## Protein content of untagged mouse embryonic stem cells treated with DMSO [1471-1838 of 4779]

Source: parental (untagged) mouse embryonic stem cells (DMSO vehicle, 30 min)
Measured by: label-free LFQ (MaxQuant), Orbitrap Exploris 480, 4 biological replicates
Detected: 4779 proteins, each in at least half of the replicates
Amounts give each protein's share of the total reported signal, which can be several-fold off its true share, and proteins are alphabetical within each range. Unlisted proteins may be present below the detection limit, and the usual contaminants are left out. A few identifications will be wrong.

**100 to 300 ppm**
AP-1 complex subunit beta-1 (Ap1b1) [O35643]
RNA helicase aquarius (Aqr) [Q8CFQ3]
Ubiquitin-like modifier-activating enzyme ATG7 (Atg7) [Q9D906]
F-actin-capping protein subunit alpha-1 (Capza1) [P47753]
Cyclin-dependent kinases regulatory subunit 1 (Cks1b) [P61025]
Cleavage stimulation factor subunit 1 (Cstf1) [Q99LC2]
DDB1- and CUL4-associated factor 13 (Dcaf13) [Q6PAC3]
Sphingolipid delta(4)-desaturase DES1 (Degs1) [O09005]
ATP-dependent DNA/RNA helicase DHX36 (Dhx36) [Q8VHK9]
Developmentally-regulated GTP-binding protein 1 (Drg1) [P32233]
Echinoderm microtubule-associated protein-like 4 (Eml4) [Q3UMY5]
Bifunctional epoxide hydrolase 2 (Ephx2) [P34914]
Porphobilinogen deaminase (Hmbs) [P22907]
Hsp70-binding protein 1 (Hspbp1) [Q99P31]
Isocitrate dehydrogenase [NAD] subunit gamma 1, mitochondrial (Idh3g) [P70404]
Inosine triphosphate pyrophosphatase (Itpa) [Q9D892]
La-related protein 4 (Larp4) [Q8BWW4]
RNA polymerase-associated protein LEO1 (Leo1) [Q5XJE5]
Microtubule-associated protein tau (Mapt) [P10637]
N-alpha-acetyltransferase 25, NatB auxiliary subunit (Naa25) [Q8BWZ3]
NEDD8-activating enzyme E1 regulatory subunit (Nae1) [Q8VBW6]
NADH dehydrogenase [ubiquinone] 1 alpha subcomplex subunit 13 (Ndufa13) [Q9ERS2]
NADH dehydrogenase [ubiquinone] 1 alpha subcomplex subunit 8 (Ndufa8) [Q9DCJ5]
Serine/threonine-protein kinase OSR1 (Oxsr1) [Q6P9R2]
Peptidyl-prolyl cis-trans isomerase NIMA-interacting 4 (Pin4) [Q9CWW6]
1-phosphatidylinositol 4,5-bisphosphate phosphodiesterase gamma-1 (Plcg1) [Q62077]
Peptidyl-prolyl cis-trans isomerase H (Ppih) [Q9D868]
Exopolyphosphatase PRUNE1 (Prune1) [Q8BIW1]
Tyrosine-protein phosphatase non-receptor type 6 (Ptpn6) [P29351]
Transcriptional regulator protein Pur-beta (Purb) [O35295]
Ras-related protein Rab-2A (Rab2a) [P53994]
Small COPII coat GTPase SAR1A (Sar1a) [P36536]
Sodium- and chloride-dependent taurine transporter (Slc6a6) [O35316]
Tropomyosin alpha-4 chain (Tpm4) [Q6IRU2]
tRNA (adenine(58)-N(1))-methyltransferase catalytic subunit TRMT61A (Trmt61a) [Q80XC2]
U3 small nucleolar RNA-associated protein 14 homolog A (Utp14a) [Q640M1]
WD repeat-containing protein 3 (Wdr3) [Q8BHB4]
X-ray repair cross-complementing protein 5 (Xrcc5) [P27641]
X-ray repair cross-complementing protein 6 (Xrcc6) [P23475]
Cytoplasmic 60S subunit biogenesis factor ZNF622 (Znf622) [Q91VY9]

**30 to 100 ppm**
3-ketoacyl-CoA thiolase, mitochondrial (Acaa2) [Q8BWT1]
Acetyl-CoA carboxylase 1 (Acaca) [Q5SWU9]
Alpha-centractin (Actr1a) [P61164]
Acylphosphatase-1 (Acyp1) [P56376]
Activity-dependent neuroprotector homeobox protein (Adnp) [Q9Z103]
ADP-dependent glucokinase (Adpgk) [Q8VDL4]
ADP-ribosylhydrolase ARH1 (Adprh) [P54923]
Protein argonaute-2 (Ago2) [Q8CJG0]
Protein ELYS (Ahctf1) [Q8CJF7]
S-adenosylhomocysteine hydrolase-like protein 1 (Ahcyl1) [Q80SW1]
Apical junction component 1 homolog (Ajm1) [A2AJA9]
A-kinase anchor protein 1, mitochondrial (Akap1) [O08715]
Delta-1-pyrroline-5-carboxylate dehydrogenase, mitochondrial (Aldh4a1) [Q8CHT0]
Ankyrin repeat and MYND domain-containing protein 2 (Ankmy2) [Q3TPE9]
Ankyrin repeat domain-containing protein 17 (Ankrd17) [Q99NH0]
AP-1 complex subunit mu-1 (Ap1m1) [P35585]
AP-2 complex subunit sigma (Ap2s1) [P62743]
Apolipoprotein E (Apoe) [P08226]
Rho guanine nucleotide exchange factor 2 (Arhgef2) [Q60875]
Armadillo repeat-containing protein 10 (Armc10) [Q9D0L7]
Armadillo repeat-containing protein 6 (Armc6) [Q8BNU0]
Set1/Ash2 histone methyltransferase complex subunit ASH2 (Ash2l) [Q91X20]
Argininosuccinate lyase (Asl) [Q91YI0]
Atlastin-2 (Atl2) [Q6PA06]
V-type proton ATPase subunit C 1 (Atp6v1c1) [Q9Z1G3]
V-type proton ATPase subunit F (Atp6v1f) [Q9D1K2]
Transcriptional regulator ATRX (Atrx) [Q61687]
Tyrosine-protein kinase BAZ1B (Baz1b) [Q9Z277]
Basal cell adhesion molecule (Bcam) [Q9R069]
BolA-like protein 1 (Bola1) [Q9D8S9]
BRI3-binding protein (Bri3bp) [Q8BXV2]
Bystin (Bysl) [O54825]
Complement component 1 Q subcomponent-binding protein, mitochondrial (C1qbp) [O35658]
Calcium-binding protein 39 (Cab39) [Q06138]
Calpain-1 catalytic subunit (Capn1) [O35350]
Carnosine N-methyltransferase (Carnmt1) [Q80UY1]
Cell division cycle and apoptosis regulator protein 1 (Ccar1) [Q8CH18]
Coiled-coil domain-containing protein 43 (Ccdc43) [Q9CR29]
PAT complex subunit CCDC47 (Ccdc47) [Q9D024]
Coiled-coil domain-containing protein 86 (Ccdc86) [Q9JJ89]
Cyclin-A2 (Ccna2) [P51943]
Parafibromin (Cdc73) [Q8JZM7]
Cyclin-dependent kinase 7 (Cdk7) [Q03147]
CGG triplet repeat-binding protein 1 (Cggbp1) [Q8BHG9]
Chromosome alignment-maintaining phosphoprotein 1 (Champ1) [Q8K327]
Mitochondrial intermembrane space import and assembly protein 40 (Chchd4) [Q8VEA4]
Calcium homeostasis endoplasmic reticulum protein (Cherp) [Q8CGZ0]
Cholesin (Chlsn) [Q9CXL3]
Charged multivesicular body protein 2a (Chmp2a) [Q9DB34]
Charged multivesicular body protein 5 (Chmp5) [Q9D7S9]
Protein CIP2A (Cip2a) [Q8BWY9]
Cytoskeleton-associated protein 5 (Ckap5) [A2AGT5]
Cyclin-dependent kinases regulatory subunit 2 (Cks2) [P56390]
CLIP-associating protein 1 (Clasp1) [Q80TV8]
Clathrin interactor 1 (Clint1) [Q99KN9]
Methylosome subunit pICln (Clns1a) [Q61189]
Clustered mitochondria protein homolog (Cluh) [Q5SW19]
CCR4-NOT transcription complex subunit 3 (Cnot3) [Q8K0V4]
Cytochrome c oxidase assembly factor 7 (Coa7) [Q921H9]
COP9 signalosome complex subunit 8 (Cops8) [Q8VBV7]
Coactosin-like protein (Cotl1) [Q9CQI6]
Cytochrome c oxidase subunit 6A1, mitochondrial (Cox6a1) [P43024]
Cytochrome c oxidase subunit 6B1 (Cox6b1) [P56391]
Cleavage and polyadenylation specificity factor subunit 3 (Cpsf3) [Q9QXK7]
Cleavage and polyadenylation specificity factor subunit 7 (Cpsf7) [Q8BTV2]
Carnitine O-palmitoyltransferase 1, liver isoform (Cpt1a) [P97742]
Cysteine-rich protein 1 (Crip1) [P63254]
Cytokine receptor-like factor 3 (Crlf3) [Q9Z2L7]
Casein kinase I isoform alpha (Csnk1a1) [Q8BK63]
Cleavage stimulation factor subunit 3 (Cstf3) [Q99LI7]
Lysosomal protective protein (Ctsa) [P16675]
Cullin-3 (Cul3) [Q9JLV5]
Spliceosome-associated protein CWC27 homolog (Cwc27) [Q3TKY6]
Cytoplasmic FMR1-interacting protein 1 (Cyfip1) [Q7TMB8]
Drebrin-like protein (Dbnl) [Q62418]
Dynactin subunit 6 (Dctn6) [Q9WUB4]
Protein DDI1 homolog 2 (Ddi2) [A2ADY9]
Probable ATP-dependent RNA helicase DDX46 (Ddx46) [Q569Z5]
Probable ATP-dependent RNA helicase DDX47 (Ddx47) [Q9CWX9]
Delta(24)-sterol reductase (Dhcr24) [Q8VCH6]
ATP-dependent RNA helicase DHX29 (Dhx29) [Q6PGC1]
Disks large homolog 1 (Dlg1) [Q811D0]
Disks large-associated protein 5 (Dlgap5) [Q8K4R9]
DnaJ homolog subfamily C member 11 (Dnajc11) [Q5U458]
DnaJ homolog subfamily C member 5 (Dnajc5) [P60904]
Deoxynucleotidyltransferase terminal-interacting protein 2 (Dnttip2) [Q8R2M2]
tRNA-dihydrouridine(47) synthase [NAD(P)(+)]-like (Dus3l) [Q91XI1]
Dynein light chain Tctex-type 1 (Dynlt1) [P51807]
Enhancer of mRNA-decapping protein 3 (Edc3) [Q8K2D3]
Enhancer of mRNA-decapping protein 4 (Edc4) [Q3UJB9]
Eukaryotic elongation factor 2 kinase (Eef2k) [O08796]
Elongation factor-like GTPase 1 (Efl1) [Q8C0D5]
Probable RNA-binding protein EIF1AD (Eif1ad) [Q3THJ3]
Translation initiation factor eIF2B subunit alpha (Eif2b1) [Q99LC8]
Translation initiation factor eIF2B subunit delta (Eif2b4) [Q61749]
Eukaryotic translation initiation factor 2D (Eif2d) [Q61211]
Eukaryotic translation initiation factor 3 subunit M (Eif3m) [Q99JX4]
Elongator complex protein 2 (Elp2) [Q91WG4]
E1A-binding protein p400 (Ep400) [Q8CHI8]
Band 4.1-like protein 2 (Epb41l2) [O70318]
Erlin-2 (Erlin2) [Q8BFZ9]
ESF1 homolog (Esf1) [Q3V1V3]
Exosome complex component RRP45 (Exosc9) [Q9JHI7]
Histone-lysine N-methyltransferase EZH2 (Ezh2) [Q61188]
FAS-associated factor 1 (Faf1) [P54731]
Protein FAM136A (Fam136a) [Q9CR98]
rRNA-processing protein FCF1 homolog (Fcf1) [Q9CTH6]
Four and a half LIM domains protein 3 (Fhl3) [Q9R059]
Pre-mRNA 3'-end-processing factor FIP1 (Fip1l1) [Q9D824]
Peptidyl-prolyl cis-trans isomerase FKBP9 (Fkbp9) [Q9Z247]
Fragile X messenger ribonucleoprotein 1 (Fmr1) [P35922]
Fibronectin (Fn1) [P11276]
Ferritin heavy chain (Fth1) [P09528]
Transcriptional repressor p66-beta (Gatad2b) [Q8VHR5]
Gem-associated protein 5 (Gemin5) [Q8BX17]
Glycine dehydrogenase (decarboxylating), mitochondrial (Gldc) [Q91W43]
Glutaredoxin-related protein 5, mitochondrial (Glrx5) [Q80Y14]
Cytokine-like nuclear factor N-PAC (Glyr1) [Q922P9]
Glia maturation factor beta (Gmfb) [Q9CQI3]
Glucosamine-6-phosphate deaminase 1 (Gnpda1) [O88958]
Golgi reassembly-stacking protein 2 (Gorasp2) [Q99JX3]
Cell surface A33 antigen (Gpa33) [Q9JKA5]
Glycerol-3-phosphate dehydrogenase, mitochondrial (Gpd2) [Q64521]
General transcription factor IIF subunit 1 (Gtf2f1) [Q3THK3]
G2 and S phase-expressed protein 1 (Gtse1) [Q8R080]
Guanylate kinase (Guk1) [Q64520]
Histone H1.0 (H1-0) [P10922]
DNA helicase B (Helb) [Q6NVF4]
E3 ubiquitin-protein ligase HERC2 (Herc2) [Q4U2R1]
Beta-hexosaminidase subunit alpha (Hexa) [P29416]
HIRA-interacting protein 3 (Hirip3) [Q8BLH7]
High mobility group protein B3 (Hmgb3) [O54879]
Hydroxymethylglutaryl-CoA lyase, mitochondrial (Hmgcl) [P38060]
Insulin-degrading enzyme (Ide) [Q9JHR7]
Interferon-induced transmembrane protein 1 (Ifitm1) [Q9D103]
Interferon-induced transmembrane protein 2 (Ifitm2) [Q99J93]
Immunoglobulin-binding protein 1 (Igbp1) [Q61249]
Insulin-like growth factor 2 mRNA-binding protein 2 (Igf2bp2) [Q5SF07]
Importin-11 (Ipo11) [Q8K2V6]
Ras GTPase-activating-like protein IQGAP2 (Iqgap2) [Q3UQ44]
Protein Jade-1 (Jade1) [Q6ZPI0]
Alpha-ketoglutarate dehydrogenase component 4 (Kgd4) [Q9CQX8]
Kinesin-like protein KIF15 (Kif15) [Q6P9L6]
Kinesin-like protein KIF2C (Kif2c) [Q922S8]
Chromosome-associated kinesin KIF4 (Kif4) [P33174]
Kinesin-like protein KIFC1 (Kifc1) [Q9QWT9]
Mast/stem cell growth factor receptor Kit (Kit) [P05532]
Kinetochore-associated protein 1 (Kntc1) [Q8C3Y4]
Keratin, type II cytoskeletal 8 (Krt8) [P11679]
La-related protein 7 (Larp7) [Q05CL8]
DNA ligase 3 (Lig3) [P97386]
Protein lin-7 homolog C (Lin7c) [O88952]
Vesicular integral-membrane protein VIP36 (Lman2) [Q9DBH5]
Putative RNA-binding protein Luc7-like 2 (Luc7l2) [Q7TNC4]
Microtubule-associated protein 1S (Map1s) [Q8C052]
Dual specificity mitogen-activated protein kinase kinase 2 (Map2k2) [Q63932]
Mitogen-activated protein kinase 3 (Mapk3) [Q63844]
Methyl-CpG-binding domain protein 3 (Mbd3) [Q9Z2D8]
Mini-chromosome maintenance complex-binding protein (Mcmbp) [Q8R3C0]
Mediator of DNA damage checkpoint protein 1 (Mdc1) [Q5PSV9]
NAD-dependent malic enzyme, mitochondrial (Me2) [Q99KE1]
Methionine aminopeptidase 1 (Metap1) [Q8BP48]
Microfibrillar-associated protein 1B (Mfap1b/Mfap1a) [C0HKD9]
Malectin (Mlec) [Q6ZQI3]
MOB kinase activator 1A (Mob1a/Mob1b) [Q921Y0]
MORC family CW-type zinc finger protein 3 (Morc3) [F7BJB9]
MORF4 family-associated protein 1 (Mrfap1) [Q9CQL7]
Large ribosomal subunit protein mL65 (Mrps30) [Q9D0G0]
Small ribosomal subunit protein uS9m (Mrps9) [Q9D7N3]
Metastasis-associated protein MTA1 (Mta1) [Q8K4B0]
Protein LYRIC (Mtdh) [Q80WJ7]
Bifunctional methylenetetrahydrofolate dehydrogenase/cyclohydrolase, mitochondrial (Mthfd2) [P18155]
Myotrophin (Mtpn) [P62774]
MYG1 exonuclease (Myg1) [Q9JK81]
Myosin-10 (Myh10) [Q61879]
Unconventional myosin-Ib (Myo1b) [P46735]
Neural cell adhesion molecule 1 (Ncam1) [P13595]
Nuclear cap-binding protein subunit 2 (Ncbp2) [Q9CQ49]
Nck-associated protein 1 (Nckap1) [P28660]
NADH dehydrogenase [ubiquinone] 1 alpha subcomplex subunit 11 (Ndufa11) [Q9D8B4]
NADH dehydrogenase [ubiquinone] iron-sulfur protein 2, mitochondrial (Ndufs2) [Q91WD5]
NADH dehydrogenase [ubiquinone] iron-sulfur protein 3, mitochondrial (Ndufs3) [Q9DCT2]
NADH dehydrogenase [ubiquinone] iron-sulfur protein 6, mitochondrial (Ndufs6) [P52503]
NADH dehydrogenase [ubiquinone] iron-sulfur protein 7, mitochondrial (Ndufs7) [Q9DC70]
Nectin-2 (Nectin2) [P32507]
NFATC2-interacting protein (Nfatc2ip) [O09130]
Glycylpeptide N-tetradecanoyltransferase 2 (Nmt2) [O70311]
Nucleolar complex protein 3 homolog (Noc3l) [Q8VI84]
Nucleolar protein 10 (Nol10) [Q5RJG1]
Nucleolar protein 11 (Nol11) [Q8BJW5]
Nucleolar protein 6 (Nol6) [Q8R5K4]
Nitric oxide synthase-interacting protein (Nosip) [Q9D6T0]
Nuclear protein localization protein 4 homolog (Nploc4) [P60670]
Nardilysin (Nrdc) [Q8BHG1]
Vesicle-fusing ATPase (Nsf) [P46460]
NudC domain-containing protein 3 (Nudcd3) [Q8R1N4]
Nuclear pore complex protein Nup133 (Nup133) [Q8R0G9]
Nuclear pore complex protein Nup214 (Nup214) [Q80U93]
Nucleoporin NUP35 (Nup35) [Q8R4R6]
Nuclear pore complex protein Nup88 (Nup88) [Q8CEC0]
Nuclear valosin-containing protein-like (Nvl) [Q9DBY8]
Platelet-activating factor acetylhydrolase IB subunit alpha1 (Pafah1b3) [Q61205]
Serine/threonine-protein kinase PAK 4 (Pak4) [Q8BTW9]
Xaa-Pro dipeptidase (Pepd) [Q11136]
Serine/threonine-protein phosphatase PGAM5, mitochondrial (Pgam5) [Q8BX10]
Glycerol-3-phosphate phosphatase (Pgp) [Q8CHP8]
Membrane-associated progesterone receptor component 1 (Pgrmc1) [O55022]
Phosphorylated adapter RNA export protein (Phax) [Q9JJT9]
PHD finger protein 11 (Phf11) [A6H5X4]
Phosphatidylinositol transfer protein alpha isoform (Pitpna) [P53810]
1-phosphatidylinositol 4,5-bisphosphate phosphodiesterase beta-3 (Plcb3) [P51432]
Mitochondrial-processing peptidase subunit beta (Pmpcb) [Q9CXT8]
Phosphomevalonate kinase (Pmvk) [Q9D1G2]
Bifunctional polynucleotide phosphatase/kinase (Pnkp) [Q9JLV6]
DNA polymerase alpha catalytic subunit (Pola1) [P33609]
DNA polymerase delta catalytic subunit (Pold1) [P52431]
DNA-directed RNA polymerase I subunit RPA1 (Polr1a) [O35134]
DNA-directed RNA polymerases I and III subunit RPAC1 (Polr1c) [P52432]
DNA-directed RNA polymerase II subunit RPB3 (Polr2c) [P97760]
NADPH--cytochrome P450 reductase (Por) [P37040]
Protein phosphatase 1A (Ppm1a) [P49443]
Protein phosphatase 1 regulatory subunit 12A (Ppp1r12a) [Q9DBR7]
Phostensin (Ppp1r18) [Q8BQ30]
Protein phosphatase 1 regulatory subunit 7 (Ppp1r7) [Q3UM45]
Serine/threonine-protein phosphatase 4 regulatory subunit 2 (Ppp4r2) [Q0VGB7]
Peptidylprolyl isomerase domain and WD repeat-containing protein 1 (Ppwd1) [Q8CEC6]
DNA primase small subunit (Prim1) [P20664]
Protein arginine N-methyltransferase 7 (Prmt7) [Q922X9]
Pre-mRNA-splicing factor 38A (Prpf38a) [Q4FK66]
Protein PRRC2B (Prrc2b) [Q7TPM1]
26S proteasome non-ATPase regulatory subunit 9 (Psmd9) [Q9CR00]
Proteasome activator complex subunit 4 (Psme4) [Q5SSW2]
Proteasome assembly chaperone 1 (Psmg1) [Q9JK23]
Paraspeckle component 1 (Pspc1) [Q8R326]
Prostaglandin reductase 1 (Ptgr1) [Q91YR9]
Pseudouridylate synthase 7 homolog (Pus7) [Q91VU7]
Nicotinate-nucleotide pyrophosphorylase [carboxylating] (Qprt) [Q91X91]
Ras-related protein Rab-35 (Rab35) [Q6PHN9]
Ras-related protein Rab-5C (Rab5c) [P35278]
Geranylgeranyl transferase type-2 subunit alpha (Rabggta) [Q9JHK4]
RB1-inducible coiled-coil protein 1 (Rb1cc1) [Q9ESK9]
Pre-mRNA-splicing factor RBM22 (Rbm22) [Q8BHS3]
RNA-binding protein 26 (Rbm26) [Q6NZN0]
Recombining binding protein suppressor of hairless (Rbpj) [P31266]
REST corepressor 2 (Rcor2) [Q8C796]
RalBP1-associated Eps domain-containing protein 1 (Reps1) [O54916]
Protein RER1 (Rer1) [Q9CQU3]
Replication factor C subunit 5 (Rfc5) [Q9D0F6]
Ribonuclease H2 subunit A (Rnaseh2a) [Q9CWY8]
Ribonuclease H2 subunit C (Rnaseh2c) [Q9CQ18]
E3 ubiquitin-protein ligase RNF114 (Rnf114) [Q9ET26]
Regulatory-associated protein of mTOR (Rptor) [Q8K4Q0]
Ras suppressor protein 1 (Rsu1) [Q01730]
Protein S100-A11 (S100a11) [P50543]
Sorting and assembly machinery component 50 homolog (Samm50) [Q8BGH2]
Histone deacetylase complex subunit SAP130 (Sap130) [Q8BIH0]
Histone deacetylase complex subunit SAP30 (Sap30) [O88574]
U4/U6.U5 tri-snRNP-associated protein 1 (Sart1) [Q9Z315]
Secretory carrier-associated membrane protein 3 (Scamp3) [O35609]
Protein SCO1 homolog, mitochondrial (Sco1) [Q5SUC9]
Splicing regulator SDE2 (Sde2) [Q8K1J5]
Vesicle-trafficking protein SEC22b (Sec22b) [O08547]
Protein transport protein Sec23B (Sec23b) [Q9D662]
SEC23-interacting protein (Sec23ip) [Q6NZC7]
Splicing factor 3B subunit 4 (Sf3b4) [Q8QZY9]
Sideroflexin-1 (Sfxn1) [Q99JR1]
Nucleotide exchange factor SIL1 (Sil1) [Q9EPK6]
Mitochondrial 2-oxoglutarate/malate carrier protein (Slc25a11) [Q9CR62]
Equilibrative nucleoside transporter 1 (Slc29a1) [Q9JIM1]
Small acidic protein (Smap) [Q9R0P4]
SWI/SNF-related matrix-associated actin-dependent regulator of chromatin subfamily A containing DEAD/H box 1 (Smarcad1) [Q04692]
Sphingomyelin phosphodiesterase 4 (Smpd4) [Q6ZPR5]
Synaptosomal-associated protein 23 (Snap23) [O09044]
Sorting nexin-6 (Snx6) [Q6P8X1]
Protein SON (Son) [Q9QX47]
Transcription factor Sp1 (Sp1) [O89090]
Sperm-associated antigen 7 (Spag7) [Q7TNE3]
Signal peptidase complex subunit 2 (Spcs2) [Q9CYN2]
Steroid receptor RNA activator 1 (Sra1) [Q80VJ2]
S1 RNA-binding domain-containing protein 1 (Srbd1) [Q497V5]
Proto-oncogene tyrosine-protein kinase Src (Src) [P05480]
Signal recognition particle subunit SRP54 (Srp54) [P14576]
Serine/arginine-rich splicing factor 9 (Srsf9) [Q9D0B0]
RNA polymerase II subunit A C-terminal domain phosphatase SSU72 (Ssu72) [Q9CY97]
Signal transducer and activator of transcription 3 (Stat3) [P42227]
E3 ubiquitin-protein ligase CHIP (Stub1) [Q9WUD1]
Syntaxin-12 (Stx12) [Q9ER00]
Surfeit locus protein 6 (Surf6) [P70279]
TBC1 domain family member 15 (Tbc1d15) [Q9CXF4]
F-box-like/WD repeat-containing protein TBL1X (Tbl1x) [Q9QXE7]
Testis-expressed protein 10 (Tex10) [Q3URQ0]
Transcription factor EB (Tfeb) [Q9R210]
Mitochondrial import inner membrane translocase subunit Tim13 (Timm13) [P62075]
Transmembrane 9 superfamily member 2 (Tm9sf2) [P58021]
Transmembrane protein 11, mitochondrial (Tmem11) [Q8BK08]
Proton-transporting V-type ATPase complex assembly regulator TMEM9 (Tmem9) [Q9CR23]
Tensin-3 (Tns3) [Q5SSZ5]
Mitochondrial import receptor subunit TOM22 homolog (Tomm22) [Q9CPQ3]
Tumor protein D54 (Tpd52l2) [Q9CYZ2]
Transformer-2 protein homolog alpha (Tra2a) [Q6PFR5]
Transcription intermediary factor 1-alpha (Trim24) [Q64127]
TRIO and F-actin-binding protein (Triobp) [Q99KW3]
Tetratricopeptide repeat protein 9C (Ttc9c) [Q810A3]
Tubulin--tyrosine ligase-like protein 12 (Ttll12) [Q3UDE2]
Alpha-taxilin (Txlna) [Q6PAM1]
UDP-N-acetylhexosamine pyrophosphorylase-like protein 1 (Uap1l1) [Q3TW96]
NEDD8-activating enzyme E1 catalytic subunit (Uba3) [Q8C878]
Ubiquitin-like modifier-activating enzyme 6 (Uba6) [Q8C7R4]
Ubiquitin domain-containing protein UBFD1 (Ubfd1) [Q78JW9]
Ubiquilin-1 (Ubqln1) [Q8R317]
E3 ubiquitin-protein ligase UBR4 (Ubr4) [A2AN08]
Putative E3 ubiquitin-protein ligase UBR7 (Ubr7) [Q8BU04]
UBX domain-containing protein 4 (Ubxn4) [Q8VCH8]
Uridine-cytidine kinase 1 (Uck1) [P52623]
Uridine-cytidine kinase 2 (Uck2) [Q99PM9]
Cytochrome b-c1 complex subunit 8 (Uqcrq) [Q9CQ69]
Small subunit processome component 20 homolog (Utp20) [Q5XG71]
Something about silencing protein 10 (Utp3) [Q9JI13]
U3 small nucleolar RNA-associated protein 6 homolog (Utp6) [Q8VCY6]
Vacuolar protein-sorting-associated protein 25 (Vps25) [Q9CQ80]
WW domain-binding protein 11 (Wbp11) [Q923D5]
Pre-mRNA-splicing factor SYF1 (Xab2) [Q9DCD2]
Transcriptional coactivator YAP1 (Yap1) [P46938]
ATP-dependent zinc metalloprotease YME1L1 (Yme1l1) [O88967]
YTH domain-containing family protein 1 (Ythdf1) [P59326]
Zinc finger CCCH domain-containing protein 14 (Zc3h14) [Q8BJ05]
Zinc finger protein ZPR1 (Zpr1) [Q62384]
Zinc finger Ran-binding domain-containing protein 2 (Zranb2) [Q9R020]